# Butyrophilin subfamily 1 member A1 (BTN1A1) in Bos taurus

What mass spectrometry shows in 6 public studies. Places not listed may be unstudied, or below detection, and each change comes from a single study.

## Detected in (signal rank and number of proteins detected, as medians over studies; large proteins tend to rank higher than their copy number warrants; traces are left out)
milk somatic cells: rank 1 of 1500 (1 study)
Brie cheese (microbial community with Bos taurus): rank 8 of 1400 (1 study)
cottage cheese (microbial community with Bos taurus): rank 9 of 700 (1 study)
sour cream (microbial community with Bos taurus): rank 7 of 400 (1 study)
yogurt (microbial community with Bos taurus): rank 16 of 580 (1 study)
milk: rank 15 of 400 (3 studies, 11 to 17)
kefir (microbial community with Bos taurus): rank 16 of 390 (1 study)
milk (Bos mutus with Bos taurus): rank 17 of 410 (1 study)

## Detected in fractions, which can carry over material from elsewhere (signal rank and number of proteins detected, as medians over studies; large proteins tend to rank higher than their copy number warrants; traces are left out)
milk, extracellular vesicles: rank 10 of 500 (2 studies, 9 to 11)
infant formula, extracellular vesicles: rank 15 of 480 (1 study)